**Caenorhabditis elegans WBGene00008385**

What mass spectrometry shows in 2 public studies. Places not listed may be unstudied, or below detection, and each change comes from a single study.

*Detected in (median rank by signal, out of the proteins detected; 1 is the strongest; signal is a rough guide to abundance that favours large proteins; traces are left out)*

• gravid adult  #1800 of 3400 (1 study)

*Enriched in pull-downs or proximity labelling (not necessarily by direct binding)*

• streptavidin pull-downs from young adult Caenorhabditis elegans with transgenes expressed in body wall muscle; UNC-45-miniTurbo proximity labelling vs UNC-45-FLAG negative control: quantified only in UNC-45 miniTurbo (n=5)
• streptavidin pull-downs from young adult Caenorhabditis elegans with transgenes expressed in body wall muscle; UNC-45-miniTurbo proximity labelling vs muscle cytosolic TurboID: quantified only in UNC-45 miniTurbo (n=5)